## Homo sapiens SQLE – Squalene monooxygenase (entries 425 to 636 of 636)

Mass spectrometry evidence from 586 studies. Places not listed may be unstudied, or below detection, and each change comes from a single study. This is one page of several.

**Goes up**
- cortical organoids (IDMA medium) vs undifferentiated iPSCs, in 10-week cortical organoids differentiated from human induced pluripotent stem cells vs human induced pluripotent stem cells (UCLiOO017-A-1 line): 1.5× (n=3)
- covalent PIN1 inhibitor CL41 vs DMSO, in cultured human cells: 1.5× (n=2)
- covalent PIN1 inhibitor CL71 vs DMSO, in cultured human cells: 1.6× (n=2)
- covalent PIN1 inhibitor CL74 vs DMSO, in cultured human cells: 1.4× (n=2)
- Torin plus ATR inhibitor vs Torin alone, in cultured human cells (FamC set): 1.9× (n=4)
- Torin plus ATR inhibitor vs Torin alone, in cultured human cells (FamB set): 2.6× (n=4)
- STM METTL3 inhibitor vs DMSO, in cultured human cells: 1.9× (n=4)
- LIN28B siRNA vs non-targeting control siRNA, in human Daoy medulloblastoma cells: 1.7× (n=3)
- rosiglitazone vs solvent control, in adipocytes differentiated in culture from stromal vascular fraction cells of human subcutaneous adipose tissue: 2.3× (n=7)
- chloroquine vs untreated, in human Hap1 cells: 1.5× (n=2)
- BRG1 knockout after 8 months vs early time point, in human HCT116 colorectal cancer cells: 1.3× (n=2)
- auxin-induced UPF1 depletion (12 h) vs DMSO, in human HCT116 cells with auxin-inducible degron-tagged UPF1: 1.9× (n=3)
- auxin-induced UPF1 depletion (15 h) vs DMSO, in human HCT116 cells with auxin-inducible degron-tagged UPF1: 1.6× (n=5)
- auxin-induced UPF1 depletion (18 h) vs DMSO, in human HCT116 cells with auxin-inducible degron-tagged UPF1: 2× (n=5)
- auxin-induced UPF1 depletion (24 h) vs DMSO, in human HCT116 cells with auxin-inducible degron-tagged UPF1: 3.5× (n=4)
- E326K GCase overexpression vs empty vector, in human Flp-In T-REx HEK293 cells inducibly expressing V5-FLAG-tagged GCase or empty vector: 1.4× (n=2)
- MG132 vs untreated, in wild type, in mitochondria isolated from human HEK293 cells: 2× (n=3)
- MG132 vs untreated, in Tim8b knockout, in human HEK293 cells: 1.8× (n=3)
- ATP5MG-tFT vs ILE-Deg-tFT expression, in human HEK293 Flp-In T-REx cells: 2.2× (n=4)
- MG132 (20 µM, 4 h) vs untreated, in human HEK293 Flp-In T-REx cells expressing PSMA4-miniTurbo: 2× (n=4)
- chronic heat stress 39 °C for 1 day vs 37 °C, wild type, in human HEK293T cells: 1.8× (n=3)
- cPDS vs untreated, in human HEK293T cells: 1.5× (n=5)
- MG132 vs DMSO in complete medium, in human HEK293T cells: 2.2× (n=4)
- MG132 vs DMSO in cysteine-free medium, in human HEK293T cells: 2.6× (n=4)
- MARCHF6 knockout vs non-targeting control, in human HEK293T cells: 3.9× (n=3)
- 14 days on 3D PDMS scaffolds vs day 0, in CD34-positive hematopoietic stem cells from mobilized peripheral blood of healthy donors, expanded in vitro: 1.9× (n=4)
- simvastatin (25 µM, 48 h) vs vehicle control, in human HepG2 cells: 2.8× (n=3, technical repeats)
- HCMV infection (72 h) vs mock, in wild-type cells, in human HFF-1 foreskin fibroblasts: 1.7× (n=4)
- HCMV infection (48 h) vs mock, in ZAP knockout cells, in human HFF-1 foreskin fibroblasts: 1.6× (n=4)
- HCMV infection (72 h) vs mock, in ZAP knockout cells, in human HFF-1 foreskin fibroblasts: 1.6× (n=4)
- MG132 (from 2 h after infection) vs no MG132, in vaccinia virus infection at 12 h, in human HFFF-TERT fibroblasts: 1.5× (n=3)
- Torin2 (24 h) vs DMSO, in human HMC3 microglial cells: 1.5× (n=3)
- elesclomol with CuCl2 vs vehicle (DMSO), in human HT-1080 fibrosarcoma cells: 1.4× (n=3)
- RSL3 vs vehicle (DMSO), in human HT-1080 fibrosarcoma cells: 2.8× (n=3)
- PSTK knockout vs wild type, both treated with BSO, in human HT-1080 cells: 1.6× (n=5)
- 50 µM mitragynine (24 h) vs DMSO vehicle, in human HT-29 colorectal adenocarcinoma cells: 1.7× (n=5)
- 10 µM DUBTAC A1 (48 h) vs DMSO, in human Huh7 cells: 2.1× (n=3)
- serum starvation (0.01% FBS, 1 day) vs complete medium, in proliferative early-passage human IMR90 lung fibroblasts: 8.4× (n=3)
- iPSC 201B7 vs parental dermal fibroblasts, in human induced pluripotent stem cells 201B7 vs human dermal fibroblasts HDF1388 in culture: 4.5× (n=3)
- lesional vs non-lesional skin of psoriasis patients, in laser-microdissected inner epidermis (excluding stratum corneum) of human skin biopsies: 1.9× (n=8)
- day 1 vs day 0 of doxycycline-induced NGN3 differentiation, in human NGN3-inducible iPSC-derived neurons (NGN3m line) differentiated in culture: 1.7× (n=3)
- day 5 vs day 3 of doxycycline-induced NGN3 differentiation, in human NGN3-inducible iPSC-derived neurons (NGN3m line) differentiated in culture: 1.5× (n=3)
- day 4 of differentiation vs day 0 iPSCs, in human Ff-I01 iPSCs differentiated into hepatocyte-like cells in 2D culture: 2.9× (n=2)
- day 7 of differentiation vs day 0 iPSCs, in human Ff-I01 iPSCs differentiated into hepatocyte-like cells in 2D culture: 2.7× (n=3)
- day 9 of differentiation vs day 0 iPSCs, in human Ff-I01 iPSCs differentiated into hepatocyte-like cells in 2D culture: 2.4× (n=3)
- day 11 of differentiation vs day 0 iPSCs, in human Ff-I01 iPSCs differentiated into hepatocyte-like cells in 2D culture: 2.5× (n=3); this study has 3 more such comparisons
- CTL019 CAR-T cells (3 days) vs no CAR-T cells, non-targeting control, in human JeKo-1 mantle cell lymphoma cells with CRISPR activation: 1.7× (n=3)
- activation for 18 h vs unstimulated, in human Jurkat T cells: 1.6× (n=3)
- pitavastatin (24 h) vs DMSO, in human K029A melanoma cells: 1.5× (n=3)
- pitavastatin plus GGPP vs pitavastatin alone, in BRAF-inhibitor resistant cells, in human K029A melanoma cells: 1.6× (n=3)
- PMA vs untreated, in SNORD98-inactivated cells, in human K562 cells with SNORD98 gene inactivated: 1.8× (n=4)
- PMA vs untreated, in SNORD91A-inactivated cells, in human K562 cells with SNORD91A gene inactivated: 1.9× (n=4)
- CDS2 knockout vs control sgRNA, in human K562 leukemia cells: 4.3× (n=4)
- ATP6V1E1 knockdown vs non-targeting control, in lysosomes isolated by Lyso-IP from human K562 CRISPRi cells (total lysosomal extract): 1.9× (n=3)
- LIN28A overexpression vs empty vector, in human K562 cells stably transduced with a lentiviral vector: 1.3× (n=3)
- 50 µM forskolin (24 h) vs ethanol solvent control, in human KGN granulosa tumor cells: 1.7× (n=3)
- hepatocellular carcinoma vs intrahepatic cholangiocarcinoma on normal liver, in fresh-frozen tumour tissue from patients with liver or bile duct cancers: 5.4× (n=6)
- 10 nM R1881 vs ethanol vehicle, in human LNCaP cells grown in charcoal-stripped serum medium: 2× (n=3)
- CL1-5 cell line vs CL1-0 cell line, in membrane proteins from human lung adenocarcinoma cell lines: 1.8× (n=3)
- stimulation (anti-CD3/CD28, IL-12, IL-18, 18 h) vs IL-2 only, in IL-2 expanded human MAIT cells isolated from blood and cultured: 1.5× (n=4)
- TGF-β1 (10 days) vs untreated, in human MCF10A cells: 1.7× (n=2)
- long-term estrogen-deprived (LTED) vs parental, both serum-starved and unstimulated, in human MCF7 breast cancer cells: 2.1× (n=3)
- long-term estrogen-deprived (LTED) cells in their own estrogen-free medium vs parental cells in normal medium, in human MCF7 breast cancer cells: 2.2× (n=3)
- tamoxifen-resistant (TAMR) cells with 4-hydroxytamoxifen vs parental cells in normal medium, in human MCF7 breast cancer cells: 1.5× (n=3)
- long-term estrogen deprivation vs parental regular medium, in human MCF7 breast cancer cells: 2.2× (n=3)
- hydroxychloroquine vs water control, in human MIA PaCa-2 pancreatic cancer cells: quantified only in HCQ (n=3)
- IGF1 supplementation vs none, day 3 of differentiation, in primary human myotubes differentiated in culture from skeletal muscle myoblasts in serum-free medium: 1.7× (n=4)
- day 10 vs day 1 of differentiation, without IGF1, in primary human myotubes differentiated in culture from skeletal muscle myoblasts in serum-free medium: 1.6× (n=4)
- CDS2 knockout vs control sgRNA, in human NCI-H2030 lung cancer cells: 3.4× (n=4)
- doxycycline-induced CDS2 knockout vs DMSO vehicle, in human OMM2.5 uveal melanoma cells expressing Cas9 with a doxycycline-inducible CDS2 sgRNA: 3.1× (n=3)
- day 59 duct-like organoids vs day 13 pancreatic progenitors, in pancreatic cells differentiated in vitro from human embryonic stem cell line HUES8: 2.4× (n=3)
- 5 uM brequinar (24 h) vs DMSO, in human PaTu-8988T pancreatic cancer cells: 1.5× (n=3)
- late-stage vs early-stage model, in bioprinted 3D vascularized placenta barrier tissue models made from primary human trophoblasts and stroma cells: 2.2× (n=3)
- JNJ-64619178 plus indisulam (96 h) vs DMSO, in human PSN1 pancreatic cancer cells: 1.5× (n=8)
- 48 h after enzymatic dissociation vs undissociated monolayer, in human induced pluripotent stem cell-derived retinal pigment epithelium monolayers: 2.1× (n=3)
- palbociclib alone (enlarged) vs palbociclib plus Torin1 for 6 days, in human RPE1 cells arrested in G1 with palbociclib: 1.4× (n=3)
- differentiated vs undifferentiated, wild type, in human SH-SY5Y neuroblastoma cells: quantified only in Diff WT (n=3)
- 3D culture vs 2D culture, in human SK-HEP-1 hepatocellular carcinoma cells: 2.6× (n=4)
- CDS2 knockout vs control sgRNA, in human SK-MEL-2 melanoma cells: 3.5× (n=4)
- EZH2 inhibitor vs DMSO, in human SU-DHL-6 diffuse large B cell lymphoma cells: 1.9× (n=4)
- DOT1L inhibitor plus EZH2 inhibitor vs DMSO, in human SU-DHL-6 diffuse large B cell lymphoma cells: 2.2× (n=4)
- hypoxia vs normoxia, both at pH 6.4, in human SW1222 colorectal cancer cells: 2.9× (n=3)
- acidic pH 6.4 vs pH 7.4, both in hypoxia, in human SW1222 colorectal cancer cells: 2.2× (n=3)
- 20 nm ammonium gold nanoparticles (15 µg/mL, 24 h) vs untreated, in undifferentiated human THP-1 monocytic cells: 5.4× (n=3)
- OPE mixture 1:20,000 vs vehicle, in human THP-1 macrophages: 1.4× (n=3)
- H-RAS G12V transformed vs hTERT/SV40 immortalized, in human TIG-3 diploid fibroblasts: 2.5× (n=4)
- prostratin vs untreated, in human U1 promonocytic cells latently infected with HIV-1: 3.5× (n=3)
- DON plus prostratin vs untreated, in human U1 promonocytic cells latently infected with HIV-1: 1.5× (n=3)
- 1 µM L41 (72 h) vs untreated, in human U251 glioblastoma cells: 2.1× (n=3)
- 1 µM ALGERNON (72 h) vs untreated, in human U251 glioblastoma cells: 2.7× (n=3)
- CPSF6 knockdown vs non-silencing control, both at 39 °C, in human U-2 OS osteosarcoma cells: 1.8× (n=4)
- Bardoxolone vs DMSO, in human U2OS cells: 1.8× (n=4)
- 1 nM R1881 for 14 h vs DMSO, in human VCaP prostate cancer cells after 2 days in hormone-deprived medium: 1.6× (n=3)
- 1 nM R1881 for 28 h vs DMSO, in human VCaP prostate cancer cells after 2 days in hormone-deprived medium: 2.5× (n=3)

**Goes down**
- riboflavin-deficient vs 1 µM riboflavin medium, 144 h, in human A375 melanoma cells: quantified only in riboflavin 144 h (n=5)
- RTCB knockout vs non-targeting control, both pre-treated with interferon alpha, in human A549 lung adenocarcinoma cells pre-treated with interferon alpha: 1.5× (n=4)
- bleomycin (60 ug/mL, 72 h) vs DMSO control, in human A549 lung adenocarcinoma cells: 1.7× (n=5)
- tubercidin vs DMSO, SARS-CoV infected, in human A549-ACE2 cells: 1.9× (n=4)
- tubercidin vs DMSO, SARS-CoV-2 infected, in human A549-ACE2 cells: 1.8× (n=4)
- SARS-CoV-2 infection (24 h) vs uninfected, in human A549-ACE2 cells: 1.8× (n=2)
- SARS-CoV-2 infection vs mock, in primary human brain astrocytes cultured from healthy cortical tissue: 1.9× (n=3)
- HIV-1 and SARS-CoV-2 co-infection vs mock, in primary human brain astrocytes cultured from healthy cortical tissue: 2× (n=3)
- prototypic OROV BeAn infection vs mock, in brain organoids derived from human induced pluripotent stem cells: 2.2× (n=3)
- novel reassortant OROV infection vs mock, in brain organoids derived from human induced pluripotent stem cells: 2× (n=3)
- SARS-CoV-2 infection (24 h) vs mock, in human Calu-3 cells: 2× (n=3)
- day 120 vs day 0 of differentiation, in human cerebral organoids derived from stem cells: 1.4× (n=4)
- doxycycline-induced EWSR1-FLI1 knockdown vs untreated, in human CHLA-10 Ewing sarcoma cells with doxycycline-inducible EWSR1-FLI1 shRNA: 1.6× (n=3)
- doxycycline-induced EWSR1-ERG knockdown vs untreated, in human CHLA-25 Ewing sarcoma cells with doxycycline-inducible EWSR1-ERG shRNA: 1.8× (n=3)
- interferon gamma (600 ng/ml, 48 h) vs DMSO vehicle control, in colorectal cancer patient-derived organoid cells expanded in culture: 2.1× (n=3)
- Torin vs DMSO, in cultured human cells (FamC set): 1.6× (n=4)
- Torin plus CK2 inhibitor vs Torin alone, in cultured human cells (FamC set): 1.4× (n=4)
- Torin vs DMSO, in cultured human cells (FamB set): 1.7× (n=4)
- cysteine vs untreated, in human cultured cells: 1.8× (n=3)
- 14 days of differentiation (PBS) vs undifferentiated, in human neural stem cells differentiated in culture for 14 days vs human neural stem cells in culture: 2.4× (n=3)
- GC7 vs untreated, in human DU145 prostate cancer cells: 1.7× (n=3)
- embryoid bodies vs iPSCs, in embryoid bodies differentiated from human hi12 iPSCs vs human hi12 induced pluripotent stem cells: 2.1× (n=3)
- embryoid body differentiation vs undifferentiated stem cells, in embryoid bodies differentiated from human H9 embryonic stem cells vs human H9 embryonic stem cells: 1.9× (n=3)
- embryoid body differentiation vs undifferentiated stem cells, in embryoid bodies differentiated from human HS980 embryonic stem cells vs human HS980 embryonic stem cells: 1.8× (n=3)
- doxycycline-induced EWSR1-ERG knockdown vs untreated, in human EW-3 Ewing sarcoma cells with doxycycline-inducible EWSR1-ERG shRNA: 1.6× (n=3)
- YRDC knockdown vs control knockdown, both in high threonine medium, in human GSC456 glioblastoma stem cells: 1.3× (n=4)
- gefitinib-resistant HCC827/GR vs parental HCC827, in human HCC827 lung adenocarcinoma cells: 1.5× (n=3)
- BI03058451 (1 µM, 24 h) vs DMSO, in human HEK293 cells: 1.4× (n=3)
- cycloheximide (100 µg/ml, 24 h) vs DMSO, in human HEK293 cells: 1.4× (n=3)
- CC-885 (1 µM, 24 h) vs DMSO, in human HEK293 cells: 1.4× (n=3)
- AOX expression in COX6B1 knockout vs COX6B1 knockout, in human HEK293 cells: 1.7× (n=3)
- doxycycline-induced AFG3L2 E408Q vs uninduced (DMSO), in human HEK cells with inducible His-tagged AFG3L2: 1.7× (n=5)
- doxycycline-induced SPG7 E409Q vs uninduced (DMSO), in human HEK cells with inducible His-tagged SPG7: 1.5× (n=5)
- ATPAF1, ATPAF2 and FMC1 triple knockout vs wild type, in mitoplasts from human HEK293 cells: 2× (n=2)
- chronic heat stress 39 °C for 4 days vs 37 °C, Hsp90α knockout, in human HEK293T cells: 2.3× (n=3)
- chronic heat stress 39 °C for 4 days vs 37 °C, Hsp90β knockout, in human HEK293T cells: 3.1× (n=3)
- DMAC1 knockout vs wild type, in human HEK293T cells: quantified only in wild type (n=3)
- HNF4A DNA-binding domain deletion vs wild type, at day 9, in hepatic progenitor cells (day 9 of differentiation) derived from human embryonic stem cells: quantified only in Day 9 WT (n=4)
- vaccinia virus 6 h vs 18 h mock, in human HFFF-TERT fibroblasts: 1.8× (n=3)
- vaccinia virus 8 h vs 18 h mock, in human HFFF-TERT fibroblasts: 1.8× (n=3)
- vaccinia virus 12 h vs 18 h mock, in human HFFF-TERT fibroblasts: 1.9× (n=3)
- vaccinia virus 18 h vs 18 h mock, in human HFFF-TERT fibroblasts: 2× (n=3)
- MVA infection (12 h) vs mock-infected, in human HFFF-TERT telomerase-immortalised foreskin fibroblasts: 2× (n=2)
- MVA infection (18 h) vs mock-infected, in human HFFF-TERT telomerase-immortalised foreskin fibroblasts: 1.6× (n=2)
- MVA infection with cytosine arabinoside (18 h) vs mock-infected, in human HFFF-TERT telomerase-immortalised foreskin fibroblasts: 1.5× (n=2)
- sodium butyrate (0.5 mM, 5 days) vs undifferentiated, in human HL-60 clone 15 cells: 2.8× (n=4)
- sodium butyrate plus IL-5 (5 days) vs undifferentiated, in human HL-60 clone 15 cells: 2.6× (n=4)
- narciclasine (24 h) vs DMSO, in human HMC3 microglial cells: 2.1× (n=3)
- PHD2 and GSTP1 double knockout vs control, in human HT29 colorectal cancer cells: 2.2× (n=3)
- Inflachromene (5 days) vs untreated, in proliferative early-passage human IMR90 lung fibroblasts: 2.5× (n=3)
- DMAG-17 (3 days) vs untreated, in proliferative early-passage human IMR90 lung fibroblasts: 1.6× (n=3)
- hydrogen peroxide (2 h, lysed 24 h later) vs untreated, in proliferative early-passage human IMR90 lung fibroblasts: 2.1× (n=3)
- induced hepatocytes vs iPSCs, both control, in induced hepatocytes differentiated from human iPSCs in culture vs human induced pluripotent stem cells: 2× (n=5)
- Ngn2-induced neurons (18 days) vs hiPSCs, in human hiPSC-derived Ngn2-induced neurons vs human hiPSCs: 1.9× (n=2)
- day 2 vs day 0 of neuronal differentiation, in H9 human embryonic stem cells differentiating into induced neurons by NGN2 induction: 1.6× (n=2)
- day 4 vs day 0 of neuronal differentiation, in H9 human embryonic stem cells differentiating into induced neurons by NGN2 induction: 4× (n=2)
- day 6 vs day 0 of neuronal differentiation, in H9 human embryonic stem cells differentiating into induced neurons by NGN2 induction: 3.5× (n=2)
- day 8 vs day 0 of neuronal differentiation, in H9 human embryonic stem cells differentiating into induced neurons by NGN2 induction: 2.4× (n=2); this study has 3 more such comparisons
- 9 days of differentiation vs undifferentiated iPSCs, in human iPSC-derived NGN2-induced glial-free excitatory neurons (igNeurons) differentiated from iPSCs: 2.4× (n=3)
- day 40 neurons vs undifferentiated iPSCs, in human iPSC-derived NGN2-induced glial-free excitatory neurons (igNeurons) differentiated from iPSCs: 2.8× (n=3)
- day 7 of neuronal induction vs undifferentiated iPSCs, in human iPSC-derived cells carrying doxycycline-inducible NGN2, cultured feeder-free: 1.7× (n=3)
- day 14 of neuronal induction vs undifferentiated iPSCs, in human iPSC-derived cells carrying doxycycline-inducible NGN2, cultured feeder-free: 2.3× (n=3)
- IL-4 (48 h) vs untreated, in macrophages differentiated from human induced pluripotent stem cells: 2× (n=3)
- day 3 vs day 0 of doxycycline-induced NGN3 differentiation, in human NGN3-inducible iPSC-derived neurons (NGN3m line) differentiated in culture: 1.7× (n=3)
- apical-out suspension culture vs Matrigel culture, both in differentiation medium for 6 days, in human jejunal enteroids derived from adult stem cells: 2.5× (n=4)
- erdafitinib-resistant vs parental, in human JMSU1 bladder cancer cells: 2.3× (n=3)
- chronic BRAF-inhibitor resistant vs parental, both DMSO-treated, in human K029A melanoma cells: 3.8× (n=3)
- MYLIP knockdown vs non-targeting control, in lysosomes isolated by Lyso-IP from human K562 CRISPRi cells (total lysosomal extract): 2.5× (n=3)
- compound T (48 h) vs DMSO, in human LNCaP cells: 2.3× (n=3)
- STARD7 shRNA knockdown vs control shRNA, in human MCF7 breast cancer cells: 2.6× (n=3)
- human plasma-like medium vs conventional DMEM, both in 2D culture, in human MCF-7 breast cancer cells: 1.6× (n=4)
- doxycycline-induced CTTN knockdown vs uninduced, in Mel-167 circulating melanoma tumor cell line with doxycycline-inducible CTTN shRNA: 1.6× (n=3)
- 100 nM crenolanib vs DMSO control, in human MOLM-14 acute myeloid leukemia cells: 1.6× (n=3)
- IFN-γ (24 h) vs no IFN-γ, both with negative control siRNA, in human NCI-H1944 lung adenocarcinoma cells: 1.4× (n=3)
- IFN-γ (48 h) vs no IFN-γ, both with negative control siRNA, in human NCI-H1944 lung adenocarcinoma cells: 1.5× (n=3)
- IFN-γ (24 h) vs no IFN-γ, both with PTP4A1 siRNA, in human NCI-H1944 lung adenocarcinoma cells: 1.4× (n=3)
- 500 nM brequinar (7 days) vs DMSO, in human PaTu-8902 pancreatic cancer cells: 1.3× (n=3)
- 5 uM brequinar (7 days) vs DMSO, in human PaTu-8902 pancreatic cancer cells: 1.9× (n=3)
- PC3 prostate cancer cells vs benign RWPE-1 cells, both in MEM, in human PC3 prostate cancer cells vs human RWPE-1 benign prostate epithelial cells: 1.7× (n=3)
- STAU1 knockdown vs control, in human RD embryonal rhabdomyosarcoma cells: 1.8× (n=3)
- palbociclib 6 days vs 2 days, in human RPE1 cells arrested in G1 with palbociclib: 1.3× (n=3)
- enlarged cells vs contact-inhibited cells, both in palbociclib for 6 days, in human RPE1 cells arrested in G1 with palbociclib: 1.3× (n=3)
- FT671 vs DMSO, undifferentiated, in human SH-SY5Y neuroblastoma cells: 7.1× (n=3)
- 4 days vs 0 min of differentiation, in human pluripotent stem cells differentiating into cerebral organoids: 1.5× (n=4)
- 8 days vs 0 min of differentiation, in human pluripotent stem cells differentiating into cerebral organoids: 1.5× (n=4)
- SW620 vs SW480 cells, in human SW620 colorectal adenocarcinoma cells vs human SW480 colorectal adenocarcinoma cells: 1.4× (n=3)
- MVA infection (12 h) vs mock-infected (12 h), in PMA-differentiated human THP-1 macrophages: 1.4× (n=2)
- MVA infection with cytosine arabinoside (12 h) vs mock-infected (12 h), in PMA-differentiated human THP-1 macrophages: 1.5× (n=2)
- temozolomide for 3 days vs untreated, in human U251 glioblastoma cells under continuous temozolomide treatment: 1.7× (n=5)
- temozolomide for 21 days vs untreated, in human U251 glioblastoma cells under continuous temozolomide treatment: 1.6× (n=5)
- EL133 vs Bardoxolone, in human U2OS cells: 2.1× (n=4)

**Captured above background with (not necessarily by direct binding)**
- FLAG-SPSB1 pull-down vs empty vector pull-down, in anti-FLAG pull-downs from human 293FT cells: 2.8× (n=4)
- HA-SARS-CoV-2 NSP6 pull-down vs control pull-down, in anti-HA pull-downs from human A549 cells expressing HA-tagged viral proteins: 5.1× (n=4)
- TXNDC15-GFP pull-down vs control IP, in GFP pull-downs from human cultured epithelial cells: 150× (n=2)
- x-alk-IAA probe with UV vs DMSO vehicle, in neutravidin pull-downs of clicked probe-labeled proteins from human epithelial cancer cells: 8.4× (n=4)
- x-alk-IAA probe with UV vs without UV, in neutravidin pull-downs of clicked probe-labeled proteins from human epithelial cancer cells: 3.4× (n=4)
- wild-type envelope pull-down vs control pull-down, in anti-FLAG pull-downs from human HaCaT keratinocytes expressing FLAG-tagged dengue virus envelope protein: quantified only in HaCaT WT E (n=3)
- E273T envelope pull-down vs control pull-down, in anti-FLAG pull-downs from human HaCaT keratinocytes expressing FLAG-tagged dengue virus envelope protein: quantified only in HaCaT E273T (n=3)
- ZDHHC20(Y181G) vs wild-type ZDHHC20, both labelled with 18-Bz probe, in probe-labelled, click-enriched proteins from human HEK293T cells overexpressing ZDHHC20: 6.2× (n=4)
- FAM134B BiCAP pull-down vs control vector pull-down, in anti-GFP BiCAP pull-downs from human HEK293T cells co-expressing V1 and V2 constructs: 2.3× (n=3)
- lysosomal APEX2 (LAMP1) vs cytosolic APEX2 (NES), in streptavidin pull-downs of APEX2-biotinylated proteins from human HEK293T cells: 3× (n=3)
- FLAG-USP19 pull-down vs FLAG-MXRA8 pull-down, in anti-FLAG pull-downs from human HEK293T cells: 2.6× (n=4)
- TurboID-TMEM120A vs TurboID-NES, in streptavidin pull-downs from ER membrane fractions of human HEK293T cells treated with oleic acid: 5.2× (n=3)
- HA-tagged VCP pull-down vs empty-vector control pull-down, mock-infected, in anti-HA pull-downs from human Huh7.5 hepatoma cells: quantified only in VCP mock (n=5)
- PPP4R3A-Venus vs Venus alone, V5 control cells, untreated, in affinity purifications from human OVCAR5 cells: 4.6× (n=3)
- ZDHHC15(Y184G) vs wild-type ZDHHC15, both labelled with 20-cPr probe, in probe-labelled, click-enriched proteins from human PANC-1 cells overexpressing ZDHHC15: quantified only in Y184G mutant (n=4)

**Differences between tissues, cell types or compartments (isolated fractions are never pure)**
- membrane/organelle fraction vs cytosol, resting cells, in Homo sapiens CD4+ T cells: 1.8× higher (n=3)
- fibroblasts vs iPSCs, in Homo sapiens: 2.7× lower (n=3)
- foreskin fibroblasts vs H9 embryonic stem cells, in Homo sapiens: 2.4× lower (n=3)
- foreskin fibroblasts vs HS980 embryonic stem cells, in Homo sapiens: 2.4× lower (n=3)
- nuclear fraction vs cytoplasmic fraction, in Homo sapiens HEK293F cells: quantified only in cytoplasm input (n=4)
- microsomes vs cell lysate, in human HEK293T cells expressing cleavable epitope-tagged REEP5: 2.2× higher (n=3)
- microsomes vs cell lysate, in human HEK293T cells expressing cleavable epitope-tagged SEC61b: 1.6× higher (n=3)
- Huh-7 Lunet hepatoma cells vs HEK293 cells, in Homo sapiens: 3.1× higher (n=4)
- HUVECs vs iPSCs, in Homo sapiens: 4.8× lower (n=3)
- hiPS cells vs HEK293 cells, both carrying inducible KRAB-dCas9, in Homo sapiens: 5× higher (n=3)
- RKO cells vs iPSCs, in Homo sapiens: 2.1× lower (n=3)

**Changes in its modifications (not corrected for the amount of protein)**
- K426 acetylation (Q14534): HDAC3 knockout with catalytically inactive HDAC3 vs wild type, in human HAP1 cells: 1.3× higher (n=3)